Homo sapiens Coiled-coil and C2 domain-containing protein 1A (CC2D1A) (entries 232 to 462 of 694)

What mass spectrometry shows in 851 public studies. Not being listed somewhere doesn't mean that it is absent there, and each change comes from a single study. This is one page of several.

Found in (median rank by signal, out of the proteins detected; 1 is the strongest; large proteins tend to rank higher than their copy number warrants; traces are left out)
- AGS cells: no. 2200 of 5300 (3 studies, 1400 to 3000)
- 22Rv1 cells: no. 2200 of 5200 (5 studies, 1600 to 3200)
- SK-OV-3 cells: no. 2100 of 4800 (3 studies, 2000 to 2400)
- MOLM-13 cells: no. 2400 of 5800 (3 studies, 2300 to 4200)
- THP-1 macrophages (Homo sapiens with Vaccinia virus): no. 2600 of 7200 (1 study)
- SKM-1 cells: no. 2400 of 6000 (1 study)
- medulloblastoma tumor: no. 2800 of 8300 (1 study)
- pericytes: no. 2500 of 6500 (1 study)
- SaOS-2 cells: no. 2300 of 5400 (2 studies, 2100 to 2500)
- EOL-1 cells: no. 2400 of 5900 (1 study)
- iPSC-derived astrocytes (Homo sapiens with JC polyomavirus): no. 2700 of 7600 (1 study)
- NCH82 cells: no. 1600 of 2600 (1 study)
- KCNR cells: no. 2900 of 8700 (1 study)
- skin mast cells: no. 1700 of 2900 (1 study)
- nasal epithelium ALI culture: no. 2000 of 4300 (1 study)
- cultured cancer cells: no. 2900 of 8300 (1 study)
- DU145 cells: no. 2500 of 6200 (2 studies, 2400 to 2500)
- MAST109 cells: no. 2900 of 8700 (1 study)
- mammary epithelial and breast cancer cell lines: no. 2100 of 4300 (1 study)
- nasal epithelium ALI culture (Homo sapiens with Severe acute respiratory syndrome coronavirus 2): no. 2100 of 4300 (1 study)
- PL-21 cells: no. 2400 of 5700 (1 study)
- PNT1A cells: no. 2300 of 5300 (1 study)
- Jurkat cells: no. 2500 of 6500 (13 studies, middle half 1700 to 3100)
- prostate tumor orthograft (Homo sapiens with Mus musculus): no. 1700 of 3000 (1 study)
- hippocampus: no. 2000 of 4200 (3 studies, 1400 to 2200)
- HMy2.C1R cells: no. 2800 of 7700 (1 study)
- NIH:OVCAR-3 cells: no. 2200 of 4900 (1 study)
- Panc 10.05 cells: no. 2300 of 5500 (1 study)
- pancreatic islets: no. 2200 of 4700 (3 studies, 2000 to 2300)
- SEM cells: no. 2900 of 8100 (1 study)
- heart left ventricle: no. 2600 of 6800 (2 studies, 2200 to 3100)
- SET-2 cells: no. 2500 of 5900 (1 study)
- adipose tissue mast cells: no. 1700 of 3000 (1 study)
- cerebral cortex: no. 2400 of 5600 (3 studies, 2300 to 2500)
- proximal tubular epithelial cells: no. 2600 of 6400 (1 study)
- brain: no. 2200 of 4900 (4 studies, 1500 to 2600)
- Caco-2 cells (Homo sapiens with Severe acute respiratory syndrome coronavirus 2): no. 2300 of 5200 (3 studies, 2200 to 2700)
- dermal microvascular endothelial cells: no. 2600 of 6700 (2 studies, 2100 to 3200)
- HLE-B3 cells: no. 2200 of 4600 (1 study)
- stratum corneum: no. 1900 of 3500 (1 study)
- SK-N-BE(2) cells (Homo sapiens with Human alphaherpesvirus 3): no. 2400 of 5600 (1 study)
- H1299 cells: no. 2800 of 7300 (3 studies, 2200 to 3100)
- NCI-H1568 cells: no. 2700 of 7200 (1 study)
- aortic smooth muscle cells: no. 2400 of 5300 (1 study)
- Huh1 cells: no. 2500 of 5900 (2 studies, 1900 to 3000)
- astrocytes: no. 2100 of 4000 (2 studies, 1600 to 2600)
- AC16 cells: no. 2600 of 6500 (2 studies, 2400 to 2800)
- liver sinusoidal endothelial cells: no. 2700 of 6800 (1 study)
- induced pluripotent stem cells: no. 2900 of 7800 (13 studies, middle half 2800 to 3800)
- pericytes (Homo sapiens with Human immunodeficiency virus 1 with Severe acute respiratory syndrome coronavirus 2): no. 2600 of 6500 (1 study)
- DLD-1 cells: no. 2200 of 4600 (7 studies, 1300 to 3700)
- OECM-1 cells: no. 2700 of 6700 (1 study)
- HEL92.1.7 cells: no. 2500 of 5800 (1 study)
- skeletal muscle: no. 2200 of 4400 (4 studies, 370 to 3000)
- SW620 cells: no. 2700 of 6800 (3 studies, 2200 to 3900)
- sensorimotor cortex: no. 1900 of 3200 (1 study)
- MEG-01 cells: no. 2800 of 7300 (2 studies, 2600 to 3100)
- Calu-3 cells: no. 2900 of 7400 (2 studies, 2600 to 3100)
- T24 cells: no. 2900 of 7700 (2 studies, 2900 to 3000)
- iPSC-derived cardioids: no. 2200 of 4600 (1 study)
- NB1 cells: no. 3000 of 8300 (2 studies, 2100 to 4000)
- OVCAR-3 cells: no. 3100 of 8700 (2 studies, 2800 to 3400)
- C-28/I2 cells: no. 2100 of 3800 (1 study)
- WM239A cells: no. 2800 of 7200 (1 study)
- pericytes (Homo sapiens with Severe acute respiratory syndrome coronavirus 2): no. 2700 of 6500 (1 study)
- skin organoid epidermis: no. 2800 of 7100 (1 study)
- MM.1S cells: no. 2600 of 5900 (7 studies, 1000 to 3100)
- pluripotent stem cells: no. 2500 of 5600 (1 study)
- medulloblastoma: no. 2900 of 7700 (2 studies, 2800 to 3100)
- MDA-MB-415 cells: no. 2100 of 4000 (1 study)
- IGROV1 cells: no. 2400 of 5200 (1 study)
- SK-MEL-239 cells: no. 2300 of 4700 (1 study)
- HL-60 cells: no. 2500 of 5300 (3 studies, 2100 to 3600)
- Mast97 cells: no. 3200 of 8700 (1 study)
- HFF-1 cells: no. 2900 of 7200 (2 studies, 2200 to 3600)
- N/TERT keratinocytes: no. 2300 of 4700 (1 study)
- HCT116 cells: no. 2700 of 6300 (21 studies, middle half 2100 to 3000)
- bone marrow mesenchymal stromal cells: no. 2600 of 5800 (1 study)
- OKF6/TERT1 cells: no. 2200 of 4100 (1 study)
- dermal fibroblasts: no. 2600 of 5700 (8 studies, middle half 1800 to 3100)
- HAP1 cells: no. 2900 of 7100 (10 studies, middle half 2400 to 3500)
- skin: no. 2400 of 4700 (5 studies, 1600 to 2400)
- intermediate monocytes: no. 2200 of 4100 (1 study)
- iPSC-derived macrophages: no. 2500 of 5300 (3 studies, 2100 to 3100)
- A549 cells (Homo sapiens with Severe acute respiratory syndrome coronavirus 2): no. 2700 of 6000 (2 studies, 2400 to 3000)
- coronary artery endothelial cells: no. 2400 of 4800 (2 studies, 2100 to 2700)
- A549 cells: no. 3000 of 7200 (19 studies, middle half 2500 to 3600)
- QBI-293 cells: no. 2900 of 7000 (1 study)
- NCI-H1975 cells: no. 3100 of 7900 (1 study)
- prostate cancer organoids: no. 2900 of 7100 (1 study)
- H4 cells: no. 2500 of 5100 (1 study)
- temporal cortex: no. 2400 of 4800 (2 studies, 2100 to 2700)
- iPSC-derived dopaminergic neurons: no. 3300 of 8800 (1 study)
- PC-3 and PC-3M cells: no. 1800 of 2600 (1 study)
- A1847 cells: no. 2300 of 4400 (1 study)
- cartilage chondrocytes: no. 1900 of 3100 (1 study)
- HK-2 cells (Homo sapiens with Severe acute respiratory syndrome coronavirus 2): no. 2300 of 4300 (1 study)
- umbilical vein endothelial cells: no. 2700 of 5900 (3 studies, 2500 to 3500)
- HCC1937 cells: no. 2200 of 4100 (1 study)
- trophoblast stem cells: no. 2600 of 5200 (2 studies, 2500 to 2600)
- LNCaP cells: no. 2800 of 6300 (5 studies, 2100 to 3000)
- astrocytes (Homo sapiens with Human immunodeficiency virus 1 with Severe acute respiratory syndrome coronavirus 2): no. 2600 of 5600 (1 study)
- NCI-H292 cells: no. 2700 of 6000 (1 study)
- SW1990 cells: no. 3000 of 7000 (1 study)
- cholangiocytes: no. 3100 of 7500 (1 study)
- 293T cells: no. 3100 of 7600 (1 study)
- astrocytes (Homo sapiens with Severe acute respiratory syndrome coronavirus 2): no. 2700 of 5600 (1 study)
- melanoma tumor: no. 1900 of 2700 (1 study)
- hepatic stellate cells: no. 2900 of 6400 (1 study)
- 293T cells (Homo sapiens with Severe acute respiratory syndrome coronavirus 2): no. 3100 of 7600 (1 study)
- SCC61 cells: no. 2100 of 3300 (1 study)
- meninges: no. 2000 of 3100 (1 study)
- HUVEC: no. 2900 of 6500 (5 studies, 2500 to 3900)
- iPSC-derived cortical neurons: no. 2700 of 5500 (2 studies, 990 to 4300)
- right atrium: no. 2600 of 5200 (2 studies, 2400 to 2800)
- SIG-M5 cells: no. 2800 of 5800 (1 study)
- MEL202 R625G-DEG cells: no. 3200 of 7900 (1 study)
- KG-1 cells: no. 2800 of 6000 (1 study)
- left ventricle: no. 2900 of 6200 (3 studies, 2700 to 4600)
- SK-MEL-147 cells: no. 3200 of 8000 (1 study)
- iPSC-derived cardiomyocyte differentiation culture: no. 2400 of 4400 (1 study)
- SK-N-BE(2) cells: no. 3000 of 6600 (2 studies, 2100 to 3800)
- cardiac fibroblasts: no. 2300 of 3900 (1 study)
- ovarian carcinoma: no. 2400 of 4400 (1 study)
- synovial fibroblasts: no. 2800 of 6000 (1 study)
- fibroblasts: no. 3200 of 7300 (3 studies, 1900 to 3300)
- intestinal epithelial cell monolayers: no. 2700 of 5500 (1 study)
- monocyte-derived macrophages: no. 2800 of 5700 (4 studies, 2600 to 3300)
- CD34+ hematopoietic stem/progenitor cells: no. 3100 of 7000 (1 study)
- substantia nigra: no. 2600 of 5000 (2 studies, 2500 to 2800)
- MIA PaCa-2 cells: no. 3000 of 6500 (6 studies, 1400 to 4500)
- cardiac organoids: no. 3000 of 6600 (1 study)
- Purkinje cells: no. 2200 of 3400 (1 study)
- SW48 cells: no. 2200 of 3400 (1 study)
- dermal lymphatic endothelial cells: no. 2500 of 4600 (1 study)
- articular chondrocytes: no. 3200 of 7200 (1 study)
- gastric cancer cell lines: no. 3300 of 7500 (1 study)
- pancreatic cancer cell lines: no. 2200 of 3500 (1 study)
- endometrium: no. 2400 of 4000 (1 study)
- HPAC cells: no. 3000 of 6100 (1 study)
- OV231 cells: no. 3200 of 7200 (1 study)
- A549-ACE2 cells: no. 2900 of 5700 (3 studies, 2200 to 3000)
- A549-ACE2 cells (Homo sapiens with Severe acute respiratory syndrome coronavirus 2): no. 2900 of 5700 (3 studies, 2100 to 2900)
- trophectoderm-like cells: no. 3500 of 8600 (1 study)
- craniopharyngioma: no. 2300 of 3600 (1 study)
- SiHa cells (Homo sapiens with Human papillomavirus type 16): no. 2400 of 3900 (1 study)
- liver: no. 2800 of 5300 (9 studies, middle half 2200 to 3600)
- lung tumor: no. 3100 of 6600 (3 studies, 820 to 3600)
- Kasumi-1 cells: no. 2600 of 4500 (3 studies, 2500 to 2900)
- macrophages: no. 2300 of 3600 (2 studies)
- differentiated neural progenitor cells: no. 2900 of 5900 (1 study)
- RS4;11 cells: no. 2900 of 5800 (1 study)
- cancer cell lines: no. 3200 of 6900 (2 studies)
- left atrium: no. 2800 of 5300 (1 study)
- LP-1 cells: no. 3500 of 8100 (1 study)
- oral squamous cell carcinoma: no. 2600 of 4600 (1 study)
- HT-29 cells: no. 3500 of 8300 (4 studies, 1800 to 3900)
- KMS-34 cells: no. 2600 of 4700 (1 study)
- granulosa cells: no. 2600 of 4600 (3 studies, 2400 to 2800)
- H460 cells: no. 3100 of 6500 (1 study)
- monocytes: no. 2300 of 3400 (2 studies, 2000 to 2600)
- OPM-2 cells: no. 3500 of 8100 (1 study)
- urothelial tumoroids: no. 2400 of 3800 (1 study)
- K562 cells: no. 3200 of 6900 (18 studies, middle half 2700 to 3600)
- A549 cells (Homo sapiens with Influenza A virus): no. 3600 of 8600 (3 studies, 3200 to 4600)
- VL-17A cells: no. 3100 of 6100 (1 study)
- skin fibroblasts: no. 2600 of 4400 (5 studies, 1100 to 3000)
- liver metastasis: no. 3300 of 7000 (1 study)
- induced neurons: no. 3400 of 7600 (3 studies, 2700 to 4700)
- hepatocytes: no. 2800 of 5200 (2 studies, 2500 to 3200)
- LM3 cells: no. 2900 of 5300 (1 study)
- frontal cortex: no. 2400 of 3700 (3 studies, 1700 to 2400)
- A549 cells (Homo sapiens with Influenza B virus): no. 2900 of 5300 (1 study)
- dental pulp stem cells: no. 2600 of 4400 (1 study)
- lung endothelial cells: no. 3700 of 8500 (1 study)
- A549-ACE2 cells (Homo sapiens with Severe acute respiratory syndrome-related coronavirus): no. 3000 of 5700 (1 study)
- urothelial tumor cells: no. 2400 of 3700 (1 study)
- ES-2 cells: no. 2800 of 4800 (1 study)
- kidney: no. 2900 of 5200 (2 studies, 2200 to 3500)
- NB4 cells: no. 2800 of 4900 (2 studies, 2600 to 3000)
- iPSC-derived endothelial cells: no. 3300 of 6700 (1 study)
- blood outgrowth endothelial cells: no. 3600 of 8300 (1 study)
- naive T cells: no. 2900 of 5400 (1 study)
- HMC3 cells: no. 3600 of 8100 (2 studies, 3100 to 4100)
- SH-SY5Y cells: no. 3700 of 8400 (9 studies, middle half 3300 to 4500)
- aortic endothelial cells: no. 3700 of 8600 (1 study)
- brain endothelial cells: no. 3700 of 8500 (1 study)
- dentate gyrus: no. 2800 of 4900 (1 study)
- DAOY cells: no. 3100 of 5900 (2 studies, 3000 to 3300)
- iPSC-derived neural cells: no. 3700 of 8300 (1 study)
- hippocampal graft (Homo sapiens with Mus musculus): no. 3500 of 7600 (1 study)
- MM6 cells: no. 3100 of 5900 (1 study)
- temporal lobe: no. 2500 of 3800 (1 study)
- tumor pericytes: no. 3000 of 5600 (1 study)
- cerebral organoids: no. 3400 of 6800 (4 studies, 2800 to 4700)
- Huh7 cells (Homo sapiens with Severe acute respiratory syndrome coronavirus 2): no. 3100 of 5900 (2 studies, 2500 to 3800)
- lung: no. 3000 of 5300 (4 studies, 2100 to 3600)
- skull: no. 2600 of 4200 (2 studies, 1900 to 3400)
- sperm: no. 2900 of 5000 (3 studies, 2600 to 5200)
- HCCLM3 cells: no. 3100 of 5800 (1 study)
- soleus muscle: no. 3100 of 5800 (1 study)
- CD4+ T cells: no. 3600 of 7700 (2 studies, 2600 to 4600)
- endothelial colony forming cells: no. 3700 of 8300 (1 study)
- ovarian tumor: no. 3500 of 7300 (3 studies, 2400 to 3600)
- Ewing sarcoma xenograft tumors (Homo sapiens with Mus musculus): no. 3100 of 5600 (1 study)
- THP-1 macrophages: no. 3100 of 5600 (4 studies, 2100 to 3800)
- platelets: no. 2400 of 3500 (3 studies, 2200 to 2600)
- SW480 and SW620 cells: no. 2500 of 3700 (1 study)
- SK-N-SH cells (Homo sapiens with Severe acute respiratory syndrome coronavirus 2): no. 2800 of 4600 (1 study)
- cerebellum: no. 2600 of 3900 (1 study)
- Ewing sarcoma cells: no. 3500 of 7300 (1 study)
- H9 embryonic stem cells: no. 2800 of 4600 (1 study)
- HCT-15 cells: no. 3200 of 5900 (2 studies, 3100 to 3200)
- kidney endothelial cells: no. 3800 of 8500 (1 study)
- EBC-1 cells: no. 3500 of 7100 (1 study)
- AML cells: no. 3300 of 6200 (2 studies, 2900 to 3600)
- fibroblasts (Homo sapiens with Human betaherpesvirus 5): no. 3400 of 6900 (1 study)
- bone marrow plasma cells: no. 2600 of 3900 (1 study)
- NCI-H2030 cells: no. 3700 of 7900 (1 study)
- colon cancer cells: no. 3300 of 6100 (1 study)
- JHOC-5 cells: no. 3500 of 6900 (2 studies, 2900 to 4000)
- LPS141 cells: no. 3800 of 8200 (1 study)
- Huh7 cells: no. 3600 of 7400 (9 studies, middle half 2300 to 4100)
- cardiac endothelial cells: no. 3900 of 8400 (1 study)
- liver endothelial cells: no. 3900 of 8400 (1 study)
- T cells: no. 3100 of 5300 (2 studies, 2700 to 3400)
- coronary artery smooth muscle cells: no. 2700 of 4000 (1 study)
- iPSC-derived cardiomyocytes: no. 4000 of 8800 (2 studies, 3400 to 4500)
- PEO1 cells: no. 3400 of 6300 (1 study)
- skin-derived mast cells: no. 2700 of 4100 (1 study)
- Panc-1 cells: no. 3600 of 6800 (4 studies, 2600 to 4800)